## Candida albicans Crg1p (CRG1) [A0A1D8PSY8]

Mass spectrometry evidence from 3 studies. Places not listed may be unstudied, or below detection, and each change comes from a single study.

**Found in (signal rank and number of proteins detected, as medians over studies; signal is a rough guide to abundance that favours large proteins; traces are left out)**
cultured cells | rank 2000 of 3600 (3 studies, 1700 to 2200)

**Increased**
Candida albicans cells | 15 min copper stress vs before copper, wild type | 1.8-fold (n=3)
Candida albicans cells | 60 min copper stress vs before copper, wild type | 1.6-fold (n=2)

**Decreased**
Candida albicans cells | gid5 deletion vs wild type | 2.1-fold (n=3)